Acetobacter recolonization versus germ-free whole Drosophila melanogaster: protein changes

Germ-free fruit flies were colonized with Acetobacter, an acetic acid bacterium that is a dominant member of the fly gut flora. Whole adult flies are compared with germ-free flies to see how this one bacterium alters the host proteome.

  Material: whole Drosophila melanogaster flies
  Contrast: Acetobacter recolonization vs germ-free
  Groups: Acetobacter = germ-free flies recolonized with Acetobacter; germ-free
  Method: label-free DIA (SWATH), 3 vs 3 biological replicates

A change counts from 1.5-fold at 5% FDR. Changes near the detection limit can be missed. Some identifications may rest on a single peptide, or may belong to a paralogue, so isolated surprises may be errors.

Of 1787 proteins compared, 26 were higher and 8 lower in “Acetobacter” than in “germ-free”.

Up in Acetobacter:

| Gene name | Description | Fold | Same direction in | q |
| --- | --- | --- | --- | --- |
| GstE6 | Glutathione S transferase E6 | 200x | 3/3 | 0.03 |
| futsch | Microtubule-associated protein futsch | 3.8x | 3/3 | 0.03 |
| GstD9 | Glutathione S transferase D9, isoform A | 3.1x | 3/3 | 0.04 |
| Dmel\CG5399 | GH25158p | 2.7x | 3/3 | 0.04 |
| kcc | Kazachoc, isoform G | 2.3x | 3/3 | 0.01 |
| twr | Signal peptidase complex catalytic subunit SEC11 | 2.2x | 3/3 | 0.04 |
| Dup99B | Ductus ejaculatorius peptide 99B | 2.1x | 3/3 | 0.03 |
| sls | Titin | 2x | 3/3 | 0.04 |
| BomBc3 | Bomanin bicipital 3, isoform A | 1.9x | 3/3 | 0.03 |
| Tsf1 | Transferrin | 1.8x | 3/3 | 0.004 |
| Acp53C14b | ACP53C14B | 1.8x | 3/3 | 0.04 |
| ND-39 | Epimerase domain-containing protein | 1.8x | 3/3 | 0.04 |
| Had1 | Beta hydroxy acid dehydrogenase 1, isoform A | 1.8x | 3/3 | 0.01 |
| Pcd | Pterin-4-alpha-carbinolamine dehydratase | 1.8x | 3/3 | 0.03 |
| His4 | Histone H4 | 1.8x | 3/3 | 0.007 |
| ox | Cytochrome b-c1 complex subunit 9 | 1.8x | 3/3 | 0.02 |
| EbpII | Ejaculatory bulb-specific protein 2 | 1.8x | 3/3 | 0.03 |
| eIF4H1 | Eukaryotic translation initiation factor 4H | 1.8x | 3/3 | 0.04 |
| UQCR-6.4 | GEO11443p1 | 1.7x | 3/3 | 0.006 |
| Ggamma1 | Guanine nucleotide-binding protein subunit gamma-1 | 1.6x | 3/3 | 0.04 |
| regucalcin | SGL domain-containing protein | 1.6x | 3/3 | 0.03 |
| Aldh | Aldedh domain-containing protein | 1.6x | 3/3 | 0.01 |
| Cyt-c-p | Cytochrome c-2 | 1.6x | 3/3 | 0.03 |
| AOX1 | Aldehyde oxidase 1 | 1.6x | 3/3 | 0.04 |
| Dmel\CG3609 | Trans-1,2-dihydrobenzene-1,2-diol dehydrogenase | 1.5x | 3/3 | 0.05 |
| Dmel\CG12171 | RE01652p | 1.5x | 3/3 | 0.02 |

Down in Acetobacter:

| Symbol | Protein name | Fold | Same direction in | q |
| --- | --- | --- | --- | --- |
| SmydA-9 | SET domain-containing protein | 17x | 3/3 | 0.003 |
| Dmel\CG12355 | Uncharacterized protein, isoform B | 16x | 3/3 | 0.004 |
| ova | Nrf1_DNA-bind domain-containing protein | 13x | 3/3 | 0.003 |
| Amph | Endophilin-A | 5.2x | 3/3 | 0.0002 |
| mys | Integrin beta-PS | 2.5x | 3/3 | 0.04 |
| yip7 | Peptidase S1 domain-containing protein | 2.1x | 3/3 | 0.04 |
| Wdr81 | GH12955p | 1.7x | 3/3 | 0.01 |
| LSm1 | U6 snRNA-associated Sm-like protein LSm1 | 1.6x | 3/3 | 0.02 |

The largest rise is in glutathione S-transferases, especially GstE6 and also GstD9, enzymes of detoxification and oxidative stress defence; such very large label-free fold changes usually mean the protein is near the detection limit on one side. Transferrin and the Bomanin BomBc3, host-defence proteins, are also higher. Conventionally reared flies share most of this pattern relative to germ-free flies.